## Mitochondrial translation release factor in rescue (Mtrfr) in Mus musculus

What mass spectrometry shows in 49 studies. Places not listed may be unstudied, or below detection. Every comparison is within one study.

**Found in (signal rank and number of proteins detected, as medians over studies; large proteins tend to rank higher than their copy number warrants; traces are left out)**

brown adipose tissue — no. 2300 of 6000 (3 studies, 1100 to 3800)
cardiomyocytes — no. 2300 of 5800 (2 studies, 2200 to 2400)
Th2 cells — no. 2900 of 7100 (1 study)
heart — no. 2500 of 4400 (7 studies, 2400 to 3900)
hepatocytes — no. 3500 of 6600 (3 studies, 1700 to 4200)
liver — no. 3500 of 6400 (11 studies, middle half 2700 to 4000)
retina — no. 3500 of 6100 (2 studies, 1800 to 5100)
microglia — no. 3700 of 6700 (2 studies, 2600 to 4700)
soleus muscle — no. 3200 of 4800 (1 study)
left ventricle — no. 3300 of 4900 (1 study)
right ventricle — no. 3400 of 5100 (1 study)
pancreatic cancer organoids — no. 3400 of 5100 (1 study)
heart left ventricle — no. 3400 of 5100 (1 study)
kidney — no. 4400 of 8100 (2 studies, 3900 to 5000)
left atrium — no. 3700 of 5500 (1 study)
colon epithelium (Mus musculus with Citrobacter rodentium) — no. 3900 of 6300 (1 study)
neural progenitor cells — no. 3900 of 6300 (1 study)
brain endothelial cells — no. 3700 of 5500 (1 study)
brain — no. 5300 of 11000 (1 study)
colon epithelial cells — no. 4500 of 6800 (1 study)
IMG microglial cells — no. 5200 of 8100 (1 study)
pancreatic cancer cells — no. 4900 of 7100 (1 study)
hippocampal neurons — no. 5300 of 8000 (1 study)
B16-F10 cells — no. 5100 of 7400 (1 study)
thalamus — no. 5600 of 8800 (1 study)
BV-2 cells — no. 5400 of 8100 (1 study)
visceral adipose tissue — no. 5800 of 8700 (1 study)
pancreas — no. 5500 of 7900 (1 study)
cerebral cortex — no. 5800 of 8600 (1 study)

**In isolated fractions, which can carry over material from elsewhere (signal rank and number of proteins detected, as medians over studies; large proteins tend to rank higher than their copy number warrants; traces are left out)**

heart left ventricle, soluble fraction — no. 1200 of 5500 (1 study)

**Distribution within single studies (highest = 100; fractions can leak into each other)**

liver 100, kidney 55, brain 51

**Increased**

cold (5 °C) vs thermoneutral (30 °C), 3 weeks — subcutaneous white adipose tissue of male C57BL/6J mice — 2.4x (n=5)

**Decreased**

anti-CD40 (40 h) vs naive — B cells purified from lymph nodes of adult C57BL/6 mice — 3x (n=3)
anti-IgM (40 h) vs naive — B cells purified from lymph nodes of adult C57BL/6 mice — 5x (n=3)
anti-IgM + anti-CD40 (40 h) vs naive — B cells purified from lymph nodes of adult C57BL/6 mice — 2.5x (n=3)
anti-IgM + anti-CD40 + IL-4 (40 h) vs naive — B cells purified from lymph nodes of adult C57BL/6 mice — 1.9x (n=3)
CD3/CD28 stimulation for 48 h vs not stimulated, Foxk1 knockout — CD8+ T cells from wild-type mice — 1.6x (n=4)
Rbm20 R636Q knock-in vs wild type — NP-40 soluble fraction of left ventricles of 14-17 week old mice — 1.5x (n=6)
advanced NASH (fibrotic) vs normal — liver of mice — 2x (n=8)
24 h 2D culture of primary hepatocytes vs whole liver — primary hepatocytes isolated from liver of adult male C57BL/6NTac mice and 2D-cultured vs liver of adult male C57BL/6NTac mice — 2.4x (n=8)

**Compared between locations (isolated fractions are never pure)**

liver vs brain — Mus musculus — 1.9x higher (n=2)
lung vs liver, ZT7 — Mus musculus nuclear extract — 3.1x lower (n=3)
lung vs liver, ZT10 — Mus musculus nuclear extract — 2.3x lower (n=3)